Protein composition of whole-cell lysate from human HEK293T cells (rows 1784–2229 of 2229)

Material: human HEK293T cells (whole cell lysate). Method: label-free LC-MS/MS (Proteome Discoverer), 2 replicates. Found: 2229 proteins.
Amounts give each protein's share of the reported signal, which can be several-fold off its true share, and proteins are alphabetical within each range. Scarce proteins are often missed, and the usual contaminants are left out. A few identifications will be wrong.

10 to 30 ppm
- Cofactor required for Sp1 transcriptional activation subunit 6 (A0A1W2PRB8)
- Terpene cyclase/mutase family member (A0A384MTQ5)
- Malic enzyme (A8K168)
- cDNA FLJ78187, highly similar to Homo sapiens calmegin, mRNA (A8K454)
- cDNA FLJ76879, highly similar to Homo sapiens DEAH (Asp-Glu-Ala-His) box polypeptide 8 (DHX8), mRNA (A8K6J9)
- Sortilin (A8KAQ3)
- AFDN
- ATP13A1
- ATXN2
- cDNA, FLJ95416, highly similar to Homo sapiens phosphatidylinositol glycan, class S (PIGS), mRNA (B2RBB2)
- Proteasome assembly chaperone 1 (B2RD51)
- cDNA, FLJ96603, highly similar to Homo sapiens actin-related protein 10 homolog (S. cerevisiae) (ACTR10), mRNA (B2RDG9)
- cDNA FLJ10772 fis, clone NT2RP4000243, highly similar to Cartilage-associated protein (B3KME2)
- cDNA FLJ57430, highly similar to DNA-directed RNA polymerase II 33 kDa polypeptide (B7Z6D1)
- CDK5RAP3
- CELF2
- CKAP2
- COIL
- DCAF1
- DHCR24
- DKFZP586J0619
- DSP
- DYNLT1
- EIF2B5
- ELAVL2
- ERGIC1
- FANCI
- FLOT2
- FOXK1
- GET4
- GNA13
- GOLGA2
- Hepatocellular carcinoma related protein 2 (H6QX63)
- HERC5
- INTS3
- MED15
- MLST8
- MRPL44
- MRPS22
- NAPG
- NELFA
- NUP205
- PAXBP1
- PDLIM5
- PHAX
- POLRMT
- POP5
- POP7
- PRKACA
- PUM2
- Triosephosphate isomerase (Q2QD09)
- RAB1B
- RABGAP1
- RBM27
- RBM8A
- RSU1
- SAP130
- SKIV2L
- SLC27A4
- SMARCD1
- SMARCE1
- STAT1
- STRN3
- THAP11
- TRMT61A
- UBA52
- ZC3H4
- ZNF24
- ZNF512

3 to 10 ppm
- Epididymis secretory sperm binding protein (A0A384MDZ1)
- RNA helicase (A0A384N652)
- Autophagy-related protein 9 (A8K140)
- cDNA FLJ76762, highly similar to Homo sapiens suppressor of zeste 12 homolog (Drosophila) (SUZ12), mRNA (A8K1U9)
- cDNA FLJ75441, highly similar to Homo sapiens vaccinia related kinase 1 (VRK1), mRNA (A8K245)
- cDNA FLJ78504, highly similar to Homo sapiens keratin 6A (KRT6A), mRNA (A8K2I0)
- cDNA FLJ78441, highly similar to Homo sapiens nucleolar and spindle associated protein 1 (NUSAP1),mRNA (A8K4B4)
- IST1 homolog (A8K5S3)
- cDNA FLJ75056, highly similar to Homo sapiens phosphatidylinositol binding clathrin assembly protein (PICALM), mRNA (A8K5U9)
- cDNA FLJ76871, highly similar to Homo sapiens DEAH (Asp-Glu-Ala-His) box polypeptide 38 (DHX38), mRNA (A8K6G9)
- cDNA FLJ77763, highly similar to Homo sapiens prolactin regulatory element binding (PREB), mRNA (A8K813)
- ABCC4
- ABT1
- ACACA
- ACOX1
- ADAM9
- AFG2A
- AFG2B
- AKAP17A
- AKAP8L
- ALDH1A2
- ANAPC4
- ANAPC7
- ANKRD17
- ANKRD28
- APOBEC3F
- ARFIP1
- ARHGEF2
- ARMC8
- ATP5F1D
- Procollagen-lysine,2-oxoglutarate 5-dioxygenase 1 (B2R5M9)
- cDNA, FLJ93048, highly similar to Homo sapiens synaptobrevin-like 1 (SYBL1), mRNA (B2R6P4)
- cDNA, FLJ93375, highly similar to Homo sapiens ZW10, kinetochore associated, homolog (Drosophila) (ZW10), mRNA (B2R7C2)
- cDNA, FLJ95010, highly similar to Homo sapiens Bloom syndrome (BLM), mRNA (B2RAN0)
- DNA primase (B2RBY4)
- cDNA FLJ10153 fis, clone HEMBA1003417, highly similar to BAG family molecular chaperone regulator 2 (B3KM36)
- cDNA FLJ31151 fis, clone IMR322001541, highly similar to Probable ribosome biogenesis protein RLP24 (B3KP47)
- cDNA FLJ33691 fis, clone BRAWH2002976, highly similar to GROWTH FACTOR RECEPTOR-BOUND PROTEIN 2 (B3KR50)
- cDNA FLJ50003, highly similar to Homo sapiens leucine-rich repeats and calponin homology (CH) domain containing 3 (LRCH3), mRNA (B4DEQ7)
- cDNA FLJ56386, highly similar to Heat shock 70 kDa protein 1L (B4DI54)
- cDNA FLJ56105, highly similar to Nuclear valosin-containing protein-like (B4DLM8)
- Chitinase domain-containing protein 1 (B4DN31)
- cDNA FLJ57133, highly similar to Bifunctional purine biosynthesis protein PURH (B4DP06)
- cDNA FLJ54730, highly similar to cAMP-dependent protein kinase, beta-2-catalytic subunit (B4E2L0)
- B4GALT1
- BABAM2
- BCAP31
- BIRC6
- BRCC3
- CASC3
- CCDC22
- CCDC59
- CCDC93
- CCNK
- CDC23
- CDC27
- CDK12
- CHD8
- CIAO1
- CLUH
- CNP
- COA3
- COG1
- CUL1
- CUL5
- DDA1
- DDX10
- DGCR8
- DHX29
- DHX37
- DKFZp781N0678
- DNAJC13
- DNAJC9
- DPH2
- EFL1
- EHD4
- ELP2
- EXOC2
- EXOC4
- FADD
- FLAD1
- FOCAD
- FTH1
- FTO
- GATD1
- GEMIN4
- GEMIN8
- GFAP
- GFM1
- GGPS1
- GJA9-MYCBP
- GOLGB1
- HLA-C
- HPF1
- HTT
- INTS11
- INTS13
- INTS2
- Uncharacterized protein (K7ESF4)
- LAMP1
- LARP1B
- LARP4B
- LEO1
- LRP1
- LSM14B
- LTV1
- M6PR
- MAGED2
- MAP7D1
- MARK2
- MED23
- METTL13
- METTL7A
- MGST1
- MRC2
- MTA3
- NCAPG2
- NCKAP1
- NEFM
- NEMF
- NIBAN2
- NOL10
- NOM1
- NOP14
- NTHL1
- NUCB2
- NUP98
- PAF1
- PARP2
- PATL1
- PHKG2
- PIPSL
- PM20D2
- PNKP
- POGLUT3
- POLE1
- POLE2
- POLR3B
- POLR3D
- POLR3GL
- PPP4C
- PPP6R1
- PRKAR1A
- PRP4K
- PRPF38B
- PRRC2C
- PRXL2A
- PTRH2
- PURB
- Calnexin (Q16094)
- MLL/SEPTIN6 fusion protein (Q8NFH9)
- cDNA FLJ20465 fis, clone KAT06236 (Q9NX34)
- RAB3GAP1
- RAB4A
- RABL6
- RAC3
- RACGAP1
- RBM38
- RCN2
- RECQL
- REEP5
- RETREG3
- RNMT
- RPAP3
- RPP25L
- RPP38
- RPTOR
- RRAGC
- RSBN1L
- SAMHD1
- SARM1
- SCAF8
- SDAD1
- SENP3
- SLK
- SMC6
- SMN1
- SON
- SPNS1
- SPTBN2
- SQSTM1
- SRCAP
- SRPK2
- SRRM1
- STRN
- SUN2
- SUPT3H
- SYP
- TBC1D10B
- TCF25
- TM9SF4
- TMTC3
- TNKS1BP1
- TRIM56
- TSSC4
- TTI1
- TTI2
- TUBGCP3
- UBE3A
- UBE3C
- UBR5
- USP24
- UTRN
- VAC14
- VPS45
- WDR3
- YTHDF2
- ZNF48
- ZWILCH

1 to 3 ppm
- cDNA FLJ75476, highly similar to Homo sapiens glutaminase (GLS), mRNA (A8K132)
- Integrator complex subunit 4 (A8K4A1)
- cDNA FLJ77346, highly similar to Homo sapiens DEAD (Asp-Glu-Ala-Asp) box polypeptide 49 (DDX49), mRNA (A8K7A1)
- cDNA FLJ75187, highly similar to Homo sapiens nap1 P120 (A8K8X0)
- cDNA FLJ77630, highly similar to Homo sapiens BPY2 interacting protein 1, mRNA (A8K940)
- cDNA FLJ75831, highly similar to Homo sapiens exportin, tRNA (nuclear export receptor for tRNAs) (XPOT), mRNA (A8KA19)
- Mediator of RNA polymerase II transcription subunit 14 (A8KAK5)
- ACOT8
- AGTPBP1
- AKAP12
- ALDH3A2
- AP1S1
- ASPSCR1
- ATAD3B
- cDNA, FLJ92106, highly similar to Homo sapiens adaptor-related protein complex 3, sigma 1 subunit(AP3S1), mRNA (B2R4I8)
- cDNA, FLJ93703, highly similar to Homo sapiens putatative 28 kDa protein (LOC56902), mRNA (B2R823)
- cDNA FLJ39026 fis, clone NT2RP7005675 (B3KU05)
- Dolichol-phosphate mannosyltransferase subunit 3 (B4DEH1)
- cDNA FLJ61235, weakly similar to WD repeat protein YBL104C (B4DGE7)
- CAND2
- CCAR2
- CHD3
- CLCN5
- CNOT10
- CRNKL1
- DAP3
- DDX31
- DDX52
- DHRS7B
- DUS3L
- EEFSEC
- EIF2B2
- EP400
- EPPK1
- ERCC4
- FAM120C
- LINE-1 retrotransposable element ORF1 protein (G8I2S8)
- GALNT2
- GAPVD1
- GBA
- GBF1
- GEMIN2
- GLG1
- GLMN
- GLT8D1
- GNL3L
- GTF2B
- HAUS5
- HECTD3
- HECTD4
- HERC1
- HERC2
- IFT56
- IGSF8
- INTS14
- INTS6
- INTS9
- IQGAP3
- LARP4
- LMF2
- MACF1
- MAP4K4
- MBD3
- MED24
- METTL16
- MSI2
- MYO1B
- MYO6
- OGA
- ORC3
- OTUD4
- PARN
- PCNT
- PLS1
- POLA1
- PPP1CC
- PRKAR2B
- QSOX2
- RAB11FIP1
- RALGAPB
- RBM15B
- RBM6
- RBMS1
- RNF213
- RPUSD2
- SCARB2
- SEC16A
- SEC62
- SKP1
- SLC1A4
- SMG9
- SRP19
- STX6
- SYNGR2
- TARS3
- TM9SF2
- TRAPPC4
- TUT7
- UBXN4
- UGDH
- UROD
- VPS26B
- VPS26C
- ZC3H7B
- ZNF146
- ZNF318
- ZZEF1

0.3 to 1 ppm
- cDNA FLJ75882, highly similar to Homo sapiens spastic paraplegia 20, spartin (Troyer syndrome) (SPG20), mRNA (A8K6Q9)
- Protein YIPF (A8K9X0)
- cDNA FLJ75839, highly similar to Homo sapiens phosphatidylserine synthase 1 (PTDSS1), mRNA (A8KAH1)
- ATM
- ATP6AP1
- cDNA FLJ33914 fis, clone CTONG2016575, highly similar to SON PROTEIN (B3KRA1)
- cDNA FLJ61695, highly similar to Glioma tumor suppressor candidate region gene 2 protein (B4E1N4)
- Molybdopterin molybdenumtransferase (B7Z2B5)
- cDNA FLJ55237, highly similar to Homo sapiens activating signal cointegrator 1 complex subunit 1 (ASCC1), mRNA (B7Z518)
- C1orf109
- CBX6
- CHTF18
- CNOT11
- CUL2
- CYFIP2
- DAGLB
- DERL1
- DHRS7
- DOCK1
- DOCK11
- ERLEC1
- ERLIN1
- EXOC5
- GOLT1B
- hCG_1984214
- HLTF
- INTS15
- INTS7
- KIDINS220
- LARP6
- MAEA
- MARK3
- MUS81
- NCDN
- NME1
- NUDT16L1
- PABPC3
- PHKA1
- PHKA2
- POLR1B
- POLR1E
- PTBP2
- General transcription factor IIH subunit 4 (Q53HH3)
- RALGAPA1
- RMND5A
- SAMD4B
- SEC23B
- SLC12A9
- SMARCA1
- SMG1
- SPICE1
- TYSND1
- VPS51

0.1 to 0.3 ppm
- ARID3A
- NF110b (F4ZW66)
- HDAC3
- RHBDD2
- RPL36AL

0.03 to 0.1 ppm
- ALG12
- SEC24A
- STEAP3